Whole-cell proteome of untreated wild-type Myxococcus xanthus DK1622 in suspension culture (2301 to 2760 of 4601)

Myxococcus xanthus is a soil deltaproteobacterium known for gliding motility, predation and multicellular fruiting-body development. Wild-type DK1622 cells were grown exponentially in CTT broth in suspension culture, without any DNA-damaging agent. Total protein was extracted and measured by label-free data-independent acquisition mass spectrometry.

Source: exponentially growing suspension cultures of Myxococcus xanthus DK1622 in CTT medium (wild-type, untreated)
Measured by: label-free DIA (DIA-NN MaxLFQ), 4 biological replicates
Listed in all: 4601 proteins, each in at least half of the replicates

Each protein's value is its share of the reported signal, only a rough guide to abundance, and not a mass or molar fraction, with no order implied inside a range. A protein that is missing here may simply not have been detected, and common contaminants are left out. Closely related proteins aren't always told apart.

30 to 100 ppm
Symbol	Name
acpS	Holo-[acyl-carrier-protein] synthase
alr	Alanine racemase
asgD	Response regulator/sensor histidine kinase AsgD
batA	BatA protein
bglA	Beta-glucosidase A
bioD	ATP-dependent dethiobiotin synthetase BioD
birA	Bifunctional ligase/repressor BirA
cheB1	Protein-glutamate methylesterase/protein-glutamine glutaminase 1
cheB4	Protein-glutamate methylesterase/protein-glutamine glutaminase 4
coaE	Dephospho-CoA kinase
crdA	Sigma-54 dependent DNA-binding reponse regulator CrdA
cysJ	Sulfite reductase
dacB	D-alanyl-D-alanine carboxypeptidase/D-alanyl-D-alanine-endopeptidase
def	Peptide deformylase
divIVA	Cell-division initiation protein DivIVA
dtd	D-aminoacyl-tRNA deacylase
FdhD	Protein FdhD homolog
folC	Tetrahydrofolylpolyglutamate synthase/dihydrofolate synthase
gatC	Aspartyl/glutamyl-tRNA(Asn/Gln) amidotransferase subunit C
glgX	Glycogen operon protein GlgX homolog
gph	Phosphoglycolate phosphatase
gpmA	2,3-bisphosphoglycerate-dependent phosphoglycerate mutase
hemH	Ferrochelatase
hflX	GTPase HflX
hisA	1-(5-phosphoribosyl)-5-[(5-phosphoribosylamino)methylideneamino] imidazole-4-carboxamide isomerase
kamA	L-lysine 2,3-aminomutase
kdtA	3-deoxy-D-manno-octulosonic-acid transferase
lgt	Prolipoprotein diacylglyceryl transferase
lysA	Diaminopimelate decarboxylase
menH	Putative 2-succinyl-6-hydroxy-2,4-cyclohexadiene-1-carboxylate synthase
metH	5-methyltetrahydrofolate--homocysteine methyltransferase
mnmG	tRNA uridine 5-carboxymethylaminomethyl modification enzyme MnmG
mraZ	Transcriptional regulator MraZ
mreC	Cell shape-determining protein MreC
murD	UDP-N-acetylmuramoylalanine--D-glutamate ligase
murF	UDP-N-acetylmuramoyl-tripeptide--D-alanyl-D-alanine ligase
mutS	DNA mismatch repair protein MutS
MXAN_0034	Hydrolase, haloacid dehalogenase-like family
MXAN_0052	DUF2169 domain-containing protein
MXAN_0057	Lipoprotein SmpA/OmlA domain-containing protein
MXAN_0063	PilZ domain-containing protein
MXAN_0080	Exopolyphosphatase
MXAN_0092	Efflux transporter, HAE1 family, inner membrane component
MXAN_0095	Sensory box histidine kinase/response regulator
MXAN_0097	HipA-like protein
MXAN_0098	GmrSD restriction endonucleases N-terminal domain-containing protein
MXAN_0107	Putative ABC transporter, permease protein
MXAN_0111	Uncharacterized protein
MXAN_0134	Uncharacterized protein
MXAN_0138	Oxidoreductase
MXAN_0156	Uncharacterized protein
MXAN_0159	Uncharacterized protein
MXAN_0188	4-hydroxy-3-methylbut-2-enyl diphosphate reductase
MXAN_0191	Fatty acid hydroxylase
MXAN_0193	Uncharacterized protein
MXAN_0220	Hydrolase, alpha/beta fold family
MXAN_0251	Mce family protein
MXAN_0263	Uncharacterized protein
MXAN_0266	Uncharacterized protein
MXAN_0285	Ankyrin repeat protein
MXAN_0308	Uncharacterized protein
MXAN_0337	Protozoan/cyanobacterial globin family protein
MXAN_0371	Uncharacterized protein
MXAN_0389	Uncharacterized protein
MXAN_0410	Uncharacterized protein
MXAN_0438	MOSC domain protein
MXAN_0449	Uncharacterized protein
MXAN_0470	Hydrolase, alpha/beta fold family
MXAN_0483	Oxidoreductase, 2-nitropropane dioxygenase family
MXAN_0484	Immunity MXAN-0049 protein domain-containing protein
MXAN_0534	Putative lipoprotein
MXAN_0563	LysM domain protein
MXAN_0587	Trypsin domain protein
MXAN_0615	DNA ligase, ATP-dependent
MXAN_0621	B3/B4 tRNA-binding domain-containing protein
MXAN_0636	Extensin-like protein
MXAN_0637	Peptidase, M48 family
MXAN_0652	HipA-like kinase domain-containing protein
MXAN_0676	Aha1 domain protein
MXAN_0704	Short-chain fatty acid transporter
MXAN_0715	Response regulator
MXAN_0726	Response regulator
MXAN_0748	ABC transporter, ATP-binding protein/permease protein
MXAN_0765	Tetratricopeptide repeat protein
MXAN_0856	TonB family protein
MXAN_0875	Uncharacterized protein
MXAN_0878	Methyl-accepting chemotaxis protein
MXAN_0888	Ser/Thr protein phosphatase family protein
MXAN_0910	Uncharacterized protein
MXAN_0935	Response regulator
MXAN_0950	Hydroxylase
MXAN_0961	PilZ domain-containing protein
MXAN_0965	Metallo-beta-lactamase domain-containing protein
MXAN_0966	Lipoprotein
MXAN_0983	Heavy metal efflux pump, CzcA family
MXAN_0984	Heavy metal efflux transporter, RND family, MFP subunit
MXAN_0985	Putative cobalt-zinc-cadmium resistance protein
MXAN_1003	Tat (Twin-arginine translocation) pathway signal sequence domain protein
MXAN_1025	Capsular exopolysaccharide family protein
MXAN_1059	Organic solvent tolerance-like N-terminal domain-containing protein
MXAN_1060	ABC transporter, ATP-binding protein
MXAN_1097	Efflux ABC transporter, permease/ATP-binding protein
MXAN_1118	DUSAM domain-containing protein
MXAN_1173	ErfK/YbiS/YcfS/YnhG family protein
MXAN_1175	Phospholipase/carboxylesterase family protein
MXAN_1188	Bacterial surface antigen (D15) domain-containing protein
MXAN_1194	N-acetyltransferase family protein
MXAN_1233	Serine/threonine protein kinase
MXAN_1289	Phytanoyl-CoA dioxygenase family protein
MXAN_1300	Uncharacterized protein
MXAN_1316	Putative tonB dependent receptor
MXAN_1328	Tetratricopeptide repeat protein
MXAN_1339	Uncharacterized protein
MXAN_1349	DNA-binding response regulator
MXAN_1350	Histidine kinase
MXAN_1367	Prepilin-type N-terminal cleavage/methylation domain protein
MXAN_1380	Conserved domain protein
MXAN_1393	ATPase, histidine kinase-, DNA gyrase B-, and HSP90-like domain protein
MXAN_1407	Aminotransferase, classes I and II
MXAN_1409	Uncharacterized protein
MXAN_1436	Hydrolase, alpha/beta fold family
MXAN_1466	Oxidoreductase, 2OG-Fe(II) oxygenase family
MXAN_1481	MaoC domain protein
MXAN_1484	ClpA/B family protein
MXAN_1515	Thioesterase family protein
MXAN_1518	Putative lipoprotein
MXAN_1552	Response regulator
MXAN_1556	Putative DNA-3-methyladenine glycosylase
MXAN_1561	Putative lipoprotein
MXAN_1566	Uncharacterized protein
MXAN_1600	Aminotransferase, classs I
MXAN_1602	Putative O-methyltransferase
MXAN_1611	Cytochrome c family protein
MXAN_1616	Uncharacterized protein
MXAN_1626	Uncharacterized protein
MXAN_1633	Acetyltransferase, GNAT family
MXAN_1661	RNA polymerase sigma-70 factor, ECF subfamily
MXAN_1688	TonB family protein
MXAN_1692	Endoribonuclease L-PSP family protein
MXAN_1695	Putative permease
MXAN_1784	ODP domain-containing protein
MXAN_1806	DUF488 domain-containing protein
MXAN_1818	Uncharacterized protein
MXAN_1905	DUF2326 domain-containing protein
MXAN_1917	Uncharacterized protein
MXAN_1922	Tetratricopeptide repeat protein
MXAN_1923	Tetratricopeptide repeat protein
MXAN_1928	Putative lipoprotein
MXAN_1946	Acyltransferase domain protein
MXAN_1961	Tetratricopeptide repeat protein
MXAN_1963	Protein tyrosine phosphatase
MXAN_1979	ThiF domain protein
MXAN_1980	Hydrolase, TatD family
MXAN_1984	Zinc ribbon domain-containing protein
MXAN_1987	Tetratricopeptide repeat protein
MXAN_2025	DUF2914 domain-containing protein
MXAN_2027	Ribosomal RNA small subunit methyltransferase E
MXAN_2034	Enoyl-CoA hydratase/isomerase family protein
MXAN_2083	Vegetative protein
MXAN_2094	DUF6484 domain-containing protein
MXAN_2107	Putative lipoprotein
MXAN_2160	Putative lipoprotein
MXAN_2178	JAB domain-containing protein
MXAN_2194	Putative lipoprotein
MXAN_2258	SNF2/helicase domain protein
MXAN_2277	Putative lipoprotein
MXAN_2295	Putative membrane protein
MXAN_2319	UDP-phosphate N-acetylglucosaminyl 1-phosphate transferase
MXAN_2358	Decarboxylase, pyridoxal-dependent
MXAN_2364	Beta-lactamase
MXAN_2373	M38 (Beta-aspartyl dipeptidase) family protein
MXAN_2374	Cupin type-2 domain-containing protein
MXAN_2380	Uncharacterized protein
MXAN_2381	Fe2OG dioxygenase domain-containing protein
MXAN_2401	Methyltransferase
MXAN_2452	Uncharacterized protein
MXAN_2458	DUF1521 domain-containing protein
MXAN_2459	Tetratricopeptide repeat protein
MXAN_2464	FHA domain protein
MXAN_2507	Type II secretion operon protein
MXAN_2527	Putative membrane protein
MXAN_2533	Cys-tRNA(Pro)/Cys-tRNA(Cys) deacylase
MXAN_2537	von Willebrand factor type A domain protein
MXAN_2544	Phosphatidate phosphatase APP1 catalytic domain-containing protein
MXAN_2596	Serine/threonine protein kinase
MXAN_2598	Uncharacterized protein
MXAN_2604	PilZ domain-containing protein
MXAN_2605	Conserved domain protein
MXAN_2608	Proton/peptide symporter family protein
MXAN_2615	Acetyltransferase, GNAT family
MXAN_2616	PD-(D/E)XK endonuclease-like domain-containing protein
MXAN_2643	GAF/GGDEF domain protein
MXAN_2647	Beta-lactamase
MXAN_2664	Uncharacterized protein
MXAN_2690	TldD/PmbA family protein
MXAN_2697	HAD-superfamily hydrolase, subfamily IA, variant 3
MXAN_2712	Enoyl-CoA hydratase/isomerase family protein
MXAN_2732	Thioesterase family protein
MXAN_2761	Conserved domain protein
MXAN_2785	Sensory box histidine kinase/response regulator
MXAN_2806	Hydrolase, TatD family
MXAN_2845	YigZ family protein
MXAN_2881	Alcohol dehydrogenase, iron-containing
MXAN_2899	FtsH ternary system domain-containing protein
MXAN_2903	Putative lipoprotein
MXAN_2924	General secretory system II protein E, N-terminal domain protein
MXAN_2958	Tetratricopeptide repeat protein
MXAN_2959	Putative long-chain-fatty-acid--CoA ligase
MXAN_2964	Putative alpha-methylacyl-CoA racemase
MXAN_2971	Uncharacterized protein
MXAN_2977	Metallophosphoesterase
MXAN_2979	Tetratricopeptide repeat protein
MXAN_2994	Glycosyl hydrolase, family 57
MXAN_2997	HAMP domain/GAF domain/GGDEF domain protein
MXAN_3023	Cytochrome c7-like domain-containing protein
MXAN_3033	Methyltransferase, UbiE/COQ5 family
MXAN_3056	Uncharacterized protein
MXAN_3095	Sigma-54 dependent transcriptional regulator, Fis family
MXAN_3098	Histidine kinase
MXAN_3111	Peptidase MA-like domain-containing protein
MXAN_3126	Putative arsenate reductase
MXAN_3146	Outer membrane protein beta-barrel domain-containing protein
MXAN_3163	OmpA domain protein
MXAN_3187	Deacetylase
MXAN_3211	PatA-like N-terminal domain-containing protein
MXAN_3220	Prephenate dehydratase
MXAN_3236	Phosphotransferase enzyme family protein
MXAN_3241	RNA signal recognition particle
MXAN_3280	Uncharacterized protein
MXAN_3354	HEAT repeat domain-containing protein
MXAN_3398	FAD-dependent oxidoreductase
MXAN_3403	6-O-methylguanine DNA methyltransferase, DNA-binding domain protein
MXAN_3411	Uncharacterized protein
MXAN_3417	Putative lipoprotein
MXAN_3437	Molybdopterin-binding domain protein
MXAN_3462	Polyketide synthase type I
MXAN_3468	Zinc finger/thioredoxin putative domain-containing protein
MXAN_3485	Putative 4'-phosphopantetheinyl transferase
MXAN_3505	Predicted DNA-binding protein ribbon-helix-helix domain-containing protein
MXAN_3570	DUF1449 family protein
MXAN_3572	DNA repair protein
MXAN_3573	Putative lipoprotein
MXAN_3574	von Willebrand factor type A domain protein
MXAN_3644	Isochorismatase
MXAN_3683	Putative sugar phosphotransferase
MXAN_3690	Putative lipoprotein
MXAN_3709	HAD superfamily (Subfamily IG) hydrolase, 5'-nucleotidase
MXAN_3739	Methyltransferase, RsmB/NOP family
MXAN_3746	Oxidoreductase, short chain dehydrogenase/reductase family
MXAN_3928	Radical SAM domain protein
MXAN_3931	Conserved domain protein
MXAN_3961	DUF8173 domain-containing protein
MXAN_3966	Universal stress protein
MXAN_3988	FHA domain protein
MXAN_4001	Non-ribosomal peptide synthase/polyketide synthase
MXAN_4010	Acetyltransferase, GNAT family
MXAN_4029	FHA domain/GGDEF domain protein
MXAN_4030	Lipoprotein
MXAN_4033	Uncharacterized protein
MXAN_4053	Histidine kinase
MXAN_4077	Polyketide synthase type I
MXAN_4086	Ser/Thr protein phosphatase family protein
MXAN_4091	Tetratricopeptide repeat protein
MXAN_4092	Outer membrane protein beta-barrel domain-containing protein
MXAN_4130	WD domain, G-beta repeat protein
MXAN_4160	DUF692 family protein
MXAN_4172	Putative ABC transporter, permease protein
MXAN_4173	Putative ABC transporter, permease protein
MXAN_4181	Uncharacterized protein
MXAN_4188	Adenylate/guanylate cyclase domain protein
MXAN_4195	Uncharacterized protein
MXAN_4240	Sigma-54 dependent DNA-binding response regulator
MXAN_4244	Sensor histidine kinase / response regulator
MXAN_4255	Conserved domain protein
MXAN_4301	Polyketide synthase type I
MXAN_4340	Uncharacterized protein
MXAN_4341	Oxidoreductase alpha (Molybdopterin) subunit
MXAN_4356	Transcriptional regulator, LysR family
MXAN_4394	Thioesterase domain protein
MXAN_4396	Carboxypeptidase regulatory-like domain-containing protein
MXAN_4410	Cephalosporin hydroxylase family protein
MXAN_4417	Acetyltransferase, GNAT family
MXAN_4419	Beta-hydroxylase, aspartyl/asparaginyl family
MXAN_4436	General secretory system II protein E, N-terminal domain protein
MXAN_4438	Response regulator
MXAN_4463	Response regulator/GGDEF domain protein
MXAN_4465	Sensor histidine kinase/response rgulator
MXAN_4469	Tetratricopeptide repeat protein
MXAN_4481	DNA-binding protein
MXAN_4552	Uncharacterized protein
MXAN_4594	Acetyltransferase, GNAT family
MXAN_4602	Uncharacterized protein
MXAN_4616	Glycosyl transferase family protein
MXAN_4660	Pilus biogenesis protein, TadE family
MXAN_4666	General secretion pathway protein E, N-terminal domain protein
MXAN_4668	DUF4292 domain-containing protein
MXAN_4669	MotA/TolQ/ExbB proton channel family protein
MXAN_4680	Helicase/SNF2 domain protein
MXAN_4740	Putative membrane protein
MXAN_4757	Putative chemotaxis protein CheW
MXAN_4779	Ser/Thr protein phosphatase family protein
MXAN_4780	Phosphoglycerate mutase family protein
MXAN_4785	Sigma-54 dependent DNA-binding response regulator
MXAN_4800	Rhs element Vgr family protein
MXAN_4858	TIGR04552 family protein
MXAN_4871	Uncharacterized protein
MXAN_4905	Putative polyglutamate synthase CapA
MXAN_4911	Discoidin domain-containing protein
MXAN_4949	RNA polymerase sigma factor
MXAN_4958	DNA-binding protein
MXAN_4977	Sigma-54 dependent DNA-binding response regulator
MXAN_4994	Uncharacterized protein
MXAN_5052	Response regulator
MXAN_5098	Putative Ig domain protein
MXAN_5112	Na+/H+ antiporter
MXAN_5113	Universal stress family protein
MXAN_5122	Spermine/spermidine synthase family protein
MXAN_5134	MutS domain protein
MXAN_5172	Radical SAM domain protein
MXAN_5181	Penicillin-binding protein, 1A family
MXAN_5295	Collagen triple helix repeat protein
MXAN_5313	DNA-binding response regulator
MXAN_5316	Transport permease protein
MXAN_5332	Glycosyl transferase, group 1
MXAN_5339	Frataxin family protein
MXAN_5369	Methyltransferase family protein
MXAN_5374	Alpha-amylase
MXAN_5375	Alginate export domain-containing protein
MXAN_5406	YdhG-like domain-containing protein
MXAN_5460	Peptidase, S9A (Prolyl oligopeptidase) subfamily
MXAN_5464	Thioesterase
MXAN_5485	Pectinacetylesterase
MXAN_5491	Outer membrane protein beta-barrel domain-containing protein
MXAN_5515	Haem-binding uptake Tiki superfamily ChaN domain-containing protein
MXAN_5516	Pseudouridine synthase
MXAN_5524	CENP-V/GFA domain-containing protein
MXAN_5528	Winged helix DNA-binding domain-containing protein
MXAN_5584	ABC transporter, ATP-binding protein
MXAN_5593	Enoyl-CoA hydratase/isomerase family protein
MXAN_5628	Uncharacterized protein
MXAN_5629	Alcohol dehydrogenase, iron-containing
MXAN_5632	Putative lipoprotein
MXAN_5659	Putative batE protein
MXAN_5661	Putative batC protein
MXAN_5681	Putative SAM-dependent methyltransferase
MXAN_5694	Gamma-glutamylcyclotransferase
MXAN_5715	Response regulator/putative sensor histidine kinase
MXAN_5757	Putative lipoprotein
MXAN_5807	Putative membrane protein
MXAN_5810	Glycerophosphoryl diester phosphodiesterase family protein
MXAN_5863	Putative glutamine amidotransferase domain-containing protein
MXAN_5875	Peptidase MA-like domain-containing protein
MXAN_5878	Putative dioxygenase
MXAN_5880	Rhomboid family intramembrane serine protease
MXAN_5884	Uncharacterized protein
MXAN_5903	TrkA family protein
MXAN_5909	Uncharacterized oxidoreductase MXAN_5909
MXAN_5966	DUF350 domain-containing protein
MXAN_5972	Putative DNA helicase
MXAN_5976	Putative serine/threonine protein kinase
MXAN_6016	Oxidoreductase, NAD-dependent
MXAN_6053	Histidine kinase
MXAN_6092	Uncharacterized protein
MXAN_6093	GNAT family N-acetyltransferase
MXAN_6144	Putative oxygen-dependent FAD-linked oxidoreductase
MXAN_6155	Alkylphosphonate utilization operon protein PhnA
MXAN_6252	Glyoxalase family protein
MXAN_6257	Metallo-beta-lactamase domain-containing protein
MXAN_6263	Radical SAM core domain-containing protein
MXAN_6298	GAF domain protein
MXAN_6302	Uncharacterized protein
MXAN_6317	Serine/threonine protein kinase
MXAN_6342	Uncharacterized protein
MXAN_6382	FHA domain protein
MXAN_6387	AB hydrolase-1 domain-containing protein
MXAN_6418	Putative lipoprotein
MXAN_6477	ATPase, AAA family
MXAN_6515	YchJ-like middle NTF2-like domain-containing protein
MXAN_6547	TonB-dependent receptor
MXAN_6608	Enoyl-CoA hydratase/isomerase family protein
MXAN_6612	Aerotolerance regulator N-terminal domain-containing protein
MXAN_6631	Oxidoreductase, short-chain dehydrogenase/reductase family
MXAN_6636	AMP-binding protein
MXAN_6654	DUF4336 domain-containing protein
MXAN_6669	Putative serine/threonine protein kinase
MXAN_6717	Putative ATP-dependent helicase
MXAN_6721	Putative lipoprotein
MXAN_6725	PDZ domain protein
MXAN_6732	Class II aldolase/adducin domain protein
MXAN_6745	Dehydrogenase, glucose/sorbosone family
MXAN_6749	Bacterial Ig-like domain protein
MXAN_6782	Selenoprotein
MXAN_6783	Decarboxylase, group II
MXAN_6821	Uncharacterized protein
MXAN_6877	Oxidoreductase, short-chain dehydrogenase/reductase family
MXAN_6879	Oxidoreductase, short chain dehydrogenase/reductase family
MXAN_6918	Rrf2 family protein
MXAN_6934	ABC transporter, permease/ATP-binding protein
MXAN_6963	Putative chemotaxis protein CheW
MXAN_6966	Response regulator/sensory box histidine kinase
MXAN_6967	Transcriptional regulator, Fur family
MXAN_6979	Histidine kinase
MXAN_7002	Histidine kinase
MXAN_7049	Endonuclease V
MXAN_7071	Uncharacterized protein
MXAN_7088	Uncharacterized protein
MXAN_7108	Putative lipoprotein
MXAN_7121	2TM domain-containing protein
MXAN_7132	DUF2169 domain-containing protein
MXAN_7143	Sigma-54 dependent DNA-binding response regulator
MXAN_7177	PEGA domain-containing protein
MXAN_7187	Glycosyl transferase, group 1 family protein
MXAN_7190	Protein kinase domain-containing protein
MXAN_7192	Hydrolase, NUDIX family
MXAN_7208	Serine/threonine protein kinase
MXAN_7306	DUF2845 domain-containing protein
MXAN_7308	Putative transglycosylase
MXAN_7349	Uncharacterized protein
MXAN_7363	Sensory box histidine kinase/response regulator
MXAN_7364	Response regulator
MXAN_7387	Chitinase, class I
MXAN_7396	Response regulator/adenylate cyclase
MXAN_7421	Chain length determinant family protein
MXAN_7448	Glycosyl transferase, group 2 family protein
MXAN_7464	Uncharacterized protein
MXAN_7467	DNA-binding protein
MXAN_7496	Hydrolase, alpha/beta fold family
nrdR	Transcriptional repressor NrdR
parB	Chromosome-partitioning protein ParB
pkn11	Serine/threonine kinase PKN11
pkn2	Serine/threonine protein kinase Pkn2
pkn6	Serine/threonine protein kinase Pkn6
pkn7	Serine/threonine protein kinase Pkn7
ppk	Polyphosphate kinase
prmC	Release factor glutamine methyltransferase
pstB	Phosphate import ATP-binding protein PstB
ptsH	Phosphocarrier protein HPR
ribA	GTP cyclohydrolase-2
rimM	Ribosome maturation factor RimM
rnr	Ribonuclease R
rpoE	RNA polymerase sigma-E factor
rsmH	Ribosomal RNA small subunit methyltransferase H
sasR	Sigma-54 dependent DNA-binding response regulator SasR
secE	Protein translocase subunit SecE
secG	Preprotein translocase, SecG subunit
selA	L-seryl-tRNA(Sec) selenium transferase
snorO	Nogalamycin resistance protein SnorO
sthA	NAD(P) transhydrogenase (B-specific)
tam	Trans-aconitate methyltransferase
tatC	Sec-independent protein translocase protein TatC
tmk	Thymidylate kinase
todK	Histidine kinase
trpD	Anthranilate phosphoribosyltransferase
truB	tRNA pseudouridine synthase B
tsaD	tRNA N6-adenosine threonylcarbamoyltransferase
udk	Uridine kinase
upp	Uracil phosphoribosyltransferase
uppS	Isoprenyl transferase
uvrB	UvrABC system protein B
yacG	DNA gyrase inhibitor YacG